## CALB1 (Calbindin) in Sus scrofa

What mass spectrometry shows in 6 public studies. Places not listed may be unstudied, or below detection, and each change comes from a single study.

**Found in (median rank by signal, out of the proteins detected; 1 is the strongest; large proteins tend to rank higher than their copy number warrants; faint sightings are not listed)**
- cerebral cortex  no. 410 of 4600 (1 study)
- kidney  no. 440 of 3300 (1 study)
- caudate nucleus  no. 590 of 5100 (1 study)
- duodenum  no. 1700 of 3500 (1 study)
- pancreas  no. 2700 of 6900 (1 study)
- pituitary gland  no. 4300 of 6400 (1 study)

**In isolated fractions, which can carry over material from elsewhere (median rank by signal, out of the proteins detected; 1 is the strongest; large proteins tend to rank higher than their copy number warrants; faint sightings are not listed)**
- kidney, cytosol  no. 260 of 1600 (1 study)

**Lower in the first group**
- cytosolic fraction of kidney from weaned piglets; antioxidant supplementation vs none, both on mycotoxin-contaminated diet: 1.8-fold (n=4)